# Protein content of untreated human MIA PaCa-2 pancreatic cancer cells (1 to 202 of 6064)

MIA PaCa-2 is a widely used human pancreatic ductal adenocarcinoma cell line carrying an activating KRAS mutation. These untreated cells were the reference condition in a study of how the cells adapt when the amino acid transporter LAT1 is blocked. Whole-cell proteins were measured with isobaric tandem mass tags.

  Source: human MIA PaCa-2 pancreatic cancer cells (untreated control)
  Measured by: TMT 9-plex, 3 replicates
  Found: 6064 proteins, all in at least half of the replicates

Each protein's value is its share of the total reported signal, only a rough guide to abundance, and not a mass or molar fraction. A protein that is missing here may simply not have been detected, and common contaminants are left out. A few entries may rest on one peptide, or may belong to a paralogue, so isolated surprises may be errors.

  AHNAK, Neuroblast differentiation-associated protein AHNAK [Q09666]; 13000 ppm
  VIM, Vimentin [P08670]; 6500 ppm
  DYNC1H1, Cytoplasmic dynein 1 heavy chain 1 [Q14204]; 4400 ppm
  PRKDC, DNA-dependent protein kinase catalytic subunit [P78527]; 4200 ppm
  EEF2, Elongation factor 2 [P13639]; 3900 ppm
  MYH9, Myosin-9 [P35579]; 3400 ppm
  KRT8, Keratin, type II cytoskeletal 8 [P05787]; 3400 ppm
  KRT18, Keratin, type I cytoskeletal 18 [P05783]; 3300 ppm
  HSPA8, Heat shock cognate 71 kDa protein [P11142]; 3100 ppm
  NCL, Nucleolin [P19338]; 2900 ppm
  HSPD1, 60 kDa heat shock protein, mitochondrial [P10809]; 2900 ppm
  ENO1, Alpha-enolase [P06733]; 2800 ppm
  FLNB, Filamin-B [O75369]; 2600 ppm
  VCL, Vinculin [P18206]; 2600 ppm
  MYOF, Myoferlin [Q9NZM1]; 2500 ppm
  MKI67, Proliferation marker protein Ki-67 [P46013]; 2500 ppm
  FASN, Fatty acid synthase [P49327]; 2400 ppm
  ANXA1, Annexin A1 [P04083]; 2400 ppm
  GAPDH, Glyceraldehyde-3-phosphate dehydrogenase [P04406]; 2300 ppm
  ANXA2, Annexin A2 [P07355]; 2300 ppm
  LRPPRC, Leucine-rich PPR motif-containing protein, mitochondrial [P42704]; 2300 ppm
  LMNA, Prelamin-A/C [P02545]; 2200 ppm
  HSPA5, Endoplasmic reticulum chaperone BiP [P11021]; 2200 ppm
  HSPA9, Stress-70 protein, mitochondrial [P38646]; 2100 ppm
  TPR, Nucleoprotein TPR [P12270]; 2100 ppm
  FLNA, Filamin-A [P21333]; 2100 ppm
  HSP90AA1, Heat shock protein HSP 90-alpha [P07900]; 2100 ppm
  IQGAP1, Ras GTPase-activating-like protein IQGAP1 [P46940]; 2000 ppm
  EIF3A, Eukaryotic translation initiation factor 3 subunit A [Q14152]; 2000 ppm
  SNRNP200, U5 small nuclear ribonucleoprotein 200 kDa helicase [O75643]; 1900 ppm
  UBA1, Ubiquitin-like modifier-activating enzyme 1 [P22314]; 1900 ppm
  VCP, Transitional endoplasmic reticulum ATPase [P55072]; 1900 ppm
  AHNAK2, Protein AHNAK2 [Q8IVF2]; 1800 ppm
  HNRNPM, Heterogeneous nuclear ribonucleoprotein M [P52272]; 1800 ppm
  PRPF8, Pre-mRNA-processing-splicing factor 8 [Q6P2Q9]; 1800 ppm
  MDH2, Malate dehydrogenase, mitochondrial [P40926]; 1800 ppm
  CALR, Calreticulin [P27797]; 1800 ppm
  HSP90AB1, Heat shock protein HSP 90-beta [P08238]; 1700 ppm
  ACLY, ATP-citrate synthase [P53396]; 1700 ppm
  HNRNPC, Heterogeneous nuclear ribonucleoproteins C1/C2 [P07910]; 1700 ppm
  SPTAN1, Spectrin alpha chain, non-erythrocytic 1 [Q13813]; 1700 ppm
  ALDH1A1, Aldehyde dehydrogenase 1A1 [P00352]; 1700 ppm
  EPRS1, Bifunctional glutamate/proline--tRNA ligase [P07814]; 1700 ppm
  HSPA4, Heat shock 70 kDa protein 4 [P34932]; 1600 ppm
  CCT5, T-complex protein 1 subunit epsilon [P48643]; 1600 ppm
  PARP1, Poly [ADP-ribose] polymerase 1 [P09874]; 1600 ppm
  GCN1, Stalled ribosome sensor GCN1 [Q92616]; 1600 ppm
  TLN1, Talin-1 [Q9Y490]; 1600 ppm
  HDLBP, Vigilin [Q00341]; 1600 ppm
  CKAP5, Cytoskeleton-associated protein 5 [Q14008]; 1600 ppm
  PDIA4, Protein disulfide-isomerase A4 [P13667]; 1600 ppm
  CCT8, T-complex protein 1 subunit theta [P50990]; 1600 ppm
  STIP1, Stress-induced-phosphoprotein 1 [P31948]; 1600 ppm
  KTN1, Kinectin [Q86UP2]; 1500 ppm
  XRCC6, X-ray repair cross-complementing protein 6 [P12956]; 1500 ppm
  ACTB, Actin, cytoplasmic 1 [P60709]; 1500 ppm
  EEF1G, Elongation factor 1-gamma [P26641]; 1500 ppm
  HNRNPA2B1, Heterogeneous nuclear ribonucleoproteins A2/B1 [P22626]; 1500 ppm
  ACTN4, Alpha-actinin-4 [O43707]; 1500 ppm
  DHX9, ATP-dependent RNA helicase A [Q08211]; 1500 ppm
  RANBP2, E3 SUMO-protein ligase RanBP2 [P49792]; 1400 ppm
  LMNB1, Lamin-B1 [P20700]; 1400 ppm
  HSP90B1, Endoplasmin [P14625]; 1400 ppm
  CANX, Calnexin [P27824]; 1400 ppm
  DST, Dystonin [Q03001]; 1400 ppm
  ATP5F1A, ATP synthase F(1) complex subunit alpha, mitochondrial [P25705]; 1400 ppm
  GMPS, GMP synthase [glutamine-hydrolyzing] [P49915]; 1400 ppm
  GTF2I, General transcription factor II-I [P78347]; 1400 ppm
  PYGB, Glycogen phosphorylase, brain form [P11216]; 1400 ppm
  P4HB, Protein disulfide-isomerase [P07237]; 1400 ppm
  TFRC, Transferrin receptor protein 1 [P02786]; 1400 ppm
  EEF1A1, Elongation factor 1-alpha 1 [P68104]; 1400 ppm
  CCT3, T-complex protein 1 subunit gamma [P49368]; 1400 ppm
  AARS1, Alanine--tRNA ligase, cytoplasmic [P49588]; 1400 ppm
  CLTC, Clathrin heavy chain 1 [Q00610]; 1400 ppm
  GART, Trifunctional purine biosynthetic protein adenosine-3 [P22102]; 1300 ppm
  RPS3, Small ribosomal subunit protein uS3 [P23396]; 1300 ppm
  DDX21, Nucleolar RNA helicase 2 [Q9NR30]; 1300 ppm
  YWHAE, 14-3-3 protein epsilon [P62258]; 1300 ppm
  CCT2, T-complex protein 1 subunit beta [P78371]; 1300 ppm
  MTHFD1, C-1-tetrahydrofolate synthase, cytoplasmic [P11586]; 1300 ppm
  TRIM28, Transcription intermediary factor 1-beta [Q13263]; 1300 ppm
  TUFM, Elongation factor Tu, mitochondrial [P49411]; 1300 ppm
  SSB, Lupus La protein [P05455]; 1300 ppm
  PGK1, Phosphoglycerate kinase 1 [P00558]; 1200 ppm
  CSE1L, Exportin-2 [P55060]; 1200 ppm
  CCT7, T-complex protein 1 subunit eta [Q99832]; 1200 ppm
  TOP1, DNA topoisomerase 1 [P11387]; 1200 ppm
  MCM6, DNA replication licensing factor MCM6 [Q14566]; 1200 ppm
  TOP2A, DNA topoisomerase 2-alpha [P11388]; 1200 ppm
  MACF1, Microtubule-actin cross-linking factor 1, isoforms 1/2/3/4/5 [Q9UPN3]; 1200 ppm
  DDX5, Probable ATP-dependent RNA helicase DDX5 [P17844]; 1200 ppm
  NUMA1, Nuclear mitotic apparatus protein 1 [Q14980]; 1200 ppm
  PDIA3, Protein disulfide-isomerase A3 [P30101]; 1200 ppm
  TGM2, Protein-glutamine gamma-glutamyltransferase 2 [P21980]; 1200 ppm
  HSPH1, Heat shock protein 105 kDa [Q92598]; 1200 ppm
  ALDOA, Fructose-bisphosphate aldolase A [P04075]; 1200 ppm
  RRBP1, Ribosome-binding protein 1 [Q9P2E9]; 1200 ppm
  TPI1, Triosephosphate isomerase [P60174]; 1200 ppm
  XRCC5, X-ray repair cross-complementing protein 5 [P13010]; 1200 ppm
  EZR, Ezrin [P15311]; 1200 ppm
  SUPT16H, FACT complex subunit SPT16 [Q9Y5B9]; 1200 ppm
  MCM3, DNA replication licensing factor MCM3 [P25205]; 1100 ppm
  CAD, Multifunctional protein CAD [P27708]; 1100 ppm
  H4C1, Histone H4 [P62805]; 1100 ppm
  ILF3, Interleukin enhancer-binding factor 3 [Q12906]; 1100 ppm
  TCP1, T-complex protein 1 subunit alpha [P17987]; 1100 ppm
  SND1, Staphylococcal nuclease domain-containing protein 1 [Q7KZF4]; 1100 ppm
  sp_PRDX1_HUMAN_; 1100 ppm
  SPTBN1, Spectrin beta chain, non-erythrocytic 1 [Q01082]; 1100 ppm
  HADHA, Trifunctional enzyme subunit alpha, mitochondrial [P40939]; 1100 ppm
  SF3B2, Splicing factor 3B subunit 2 [Q13435]; 1100 ppm
  TKT, Transketolase [P29401]; 1100 ppm
  GDI2, Rab GDP dissociation inhibitor beta [P50395]; 1100 ppm
  SMC3, Structural maintenance of chromosomes protein 3 [Q9UQE7]; 1100 ppm
  DDX3X, ATP-dependent RNA helicase DDX3X [O00571]; 1100 ppm
  EFTUD2, 116 kDa U5 small nuclear ribonucleoprotein component [Q15029]; 1100 ppm
  CCT4, T-complex protein 1 subunit delta [P50991]; 1100 ppm
  GOT2, Aspartate aminotransferase, mitochondrial [P00505]; 1100 ppm
  ATP2A2, Sarcoplasmic/endoplasmic reticulum calcium ATPase 2 [P16615]; 1100 ppm
  CALM3, Calmodulin-3 [P0DP25]; 1100 ppm
  ACTN1, Alpha-actinin-1 [P12814]; 1100 ppm
  XPO1, Exportin-1 [O14980]; 1000 ppm
  EIF5B, Eukaryotic translation initiation factor 5B [O60841]; 1000 ppm
  CAST, Calpastatin [P20810]; 1000 ppm
  MSN, Moesin [P26038]; 1000 ppm
  SFPQ, Splicing factor, proline- and glutamine-rich [P23246]; 1000 ppm
  PSMD2, 26S proteasome non-ATPase regulatory subunit 2 [Q13200]; 1000 ppm
  CFL1, Cofilin-1 [P23528]; 1000 ppm
  RPL4, Large ribosomal subunit protein uL4 [P36578]; 1000 ppm
  UBR4, E3 ubiquitin-protein ligase UBR4 [Q5T4S7]; 1000 ppm
  NASP, Nuclear autoantigenic sperm protein [P49321]; 1000 ppm
  RACK1, Small ribosomal subunit protein RACK1 [P63244]; 1000 ppm
  RPS3A, Small ribosomal subunit protein eS1 [P61247]; 1000 ppm
  GARS1, Glycine--tRNA ligase [P41250]; 1000 ppm
  MYO18A, Unconventional myosin-XVIIIa [Q92614]; 1000 ppm
  NPEPPS, Puromycin-sensitive aminopeptidase [P55786]; 1000 ppm
  DARS1, Aspartate--tRNA ligase, cytoplasmic [P14868]; 1000 ppm
  MCM7, DNA replication licensing factor MCM7 [P33993]; 1000 ppm
  TALDO1, Transaldolase [P37837]; 1000 ppm
  NONO, Non-POU domain-containing octamer-binding protein [Q15233]; 990 ppm
  PSMC2, 26S proteasome regulatory subunit 7 [P35998]; 990 ppm
  MAP4, Microtubule-associated protein 4 [P27816]; 980 ppm
  HYOU1, Hypoxia up-regulated protein 1 [Q9Y4L1]; 980 ppm
  PHB2, Prohibitin-2 [Q99623]; 980 ppm
  BAZ1B, Tyrosine-protein kinase BAZ1B [Q9UIG0]; 980 ppm
  MCM4, DNA replication licensing factor MCM4 [P33991]; 970 ppm
  NUP93, Nuclear pore complex protein Nup93 [Q8N1F7]; 970 ppm
  ALDH7A1, Alpha-aminoadipic semialdehyde dehydrogenase [P49419]; 960 ppm
  DDB1, DNA damage-binding protein 1 [Q16531]; 960 ppm
  YARS1, Tyrosine--tRNA ligase, cytoplasmic [P54577]; 960 ppm
  CAND1, Cullin-associated NEDD8-dissociated protein 1 [Q86VP6]; 960 ppm
  RARS1, Arginine--tRNA ligase, cytoplasmic [P54136]; 960 ppm
  RPL6, Large ribosomal subunit protein eL6 [Q02878]; 960 ppm
  RPS2, Small ribosomal subunit protein uS5 [P15880]; 950 ppm
  SF3B1, Splicing factor 3B subunit 1 [O75533]; 950 ppm
  IGF2BP3, Insulin-like growth factor 2 mRNA-binding protein 3 [O00425]; 940 ppm
  LMNB2, Lamin-B2 [Q03252]; 930 ppm
  PDCD11, Protein RRP5 homolog [Q14690]; 930 ppm
  HSPA1B, Heat shock 70 kDa protein 1B [P0DMV9]; 920 ppm
  COPB1, Coatomer subunit beta [P53618]; 920 ppm
  PA2G4, Proliferation-associated protein 2G4 [Q9UQ80]; 910 ppm
  RPL3, Large ribosomal subunit protein uL3 [P39023]; 910 ppm
  SF3B3, Splicing factor 3B subunit 3 [Q15393]; 910 ppm
  RPS4X, Small ribosomal subunit protein eS4, X isoform [P62701]; 910 ppm
  ATP5F1B, ATP synthase F(1) complex subunit beta, mitochondrial [P06576]; 910 ppm
  EEA1, Early endosome antigen 1 [Q15075]; 910 ppm
  ATIC, Bifunctional purine biosynthesis protein ATIC [P31939]; 900 ppm
  PRMT1, Protein arginine N-methyltransferase 1 [Q99873]; 900 ppm
  PYGL, Glycogen phosphorylase, liver form [P06737]; 900 ppm
  YWHAZ, 14-3-3 protein zeta/delta [P63104]; 900 ppm
  PDCD6IP, Programmed cell death 6-interacting protein [Q8WUM4]; 900 ppm
  RPL5, Large ribosomal subunit protein uL18 [P46777]; 890 ppm
  IMPDH2, Inosine-5'-monophosphate dehydrogenase 2 [P12268]; 890 ppm
  AHCY, Adenosylhomocysteinase [P23526]; 890 ppm
  KARS1, Lysine--tRNA ligase [Q15046]; 880 ppm
  CSDE1, Cold shock domain-containing protein E1 [O75534]; 880 ppm
  EIF3B, Eukaryotic translation initiation factor 3 subunit B [P55884]; 880 ppm
  ATP1A1, Sodium/potassium-transporting ATPase subunit alpha-1 [P05023]; 880 ppm
  KPNB1, Importin subunit beta-1 [Q14974]; 870 ppm
  MYBBP1A, Myb-binding protein 1A [Q9BQG0]; 870 ppm
  USP14, Ubiquitin carboxyl-terminal hydrolase 14 [P54578]; 870 ppm
  RPS9, Small ribosomal subunit protein uS4 [P46781]; 870 ppm
  RUVBL1, RuvB-like 1 [Q9Y265]; 870 ppm
  LDHA, L-lactate dehydrogenase A chain [P00338]; 860 ppm
  HSPB1, Heat shock protein beta-1 [P04792]; 860 ppm
  ITGB1, Integrin beta-1 [P05556]; 860 ppm
  STMN1, Stathmin [P16949]; 860 ppm
  TRAP1, Heat shock protein 75 kDa, mitochondrial [Q12931]; 850 ppm
  DPYSL2, Dihydropyrimidinase-related protein 2 [Q16555]; 850 ppm
  FKBP4, Peptidyl-prolyl cis-trans isomerase FKBP4 [Q02790]; 850 ppm
  RPS11, Small ribosomal subunit protein uS17 [P62280]; 840 ppm
  IARS1, Isoleucine--tRNA ligase, cytoplasmic [P41252]; 840 ppm
  SF3A1, Splicing factor 3A subunit 1 [Q15459]; 840 ppm
  DDX17, Probable ATP-dependent RNA helicase DDX17 [Q92841]; 840 ppm
  SMC1A, Structural maintenance of chromosomes protein 1A [Q14683]; 840 ppm
  DDX1, ATP-dependent RNA helicase DDX1 [Q92499]; 830 ppm
  OGDH, 2-oxoglutarate dehydrogenase complex component E1 [Q02218]; 830 ppm
  RUVBL2, RuvB-like 2 [Q9Y230]; 830 ppm
  PSMD1, 26S proteasome non-ATPase regulatory subunit 1 [Q99460]; 830 ppm
  SRSF1, Serine/arginine-rich splicing factor 1 [Q07955]; 830 ppm
  NUDC, Nuclear migration protein nudC [Q9Y266]; 830 ppm

Large scaffolding and cytoskeletal proteins lead the list, including AHNAK, vimentin, dynein heavy chain, non-muscle myosin-9 and the filamins. Abundant chaperones, glycolytic enzymes and translation factors follow. Vimentin sits alongside the epithelial keratins 8 and 18, which fits the mixed epithelial and mesenchymal character of this line.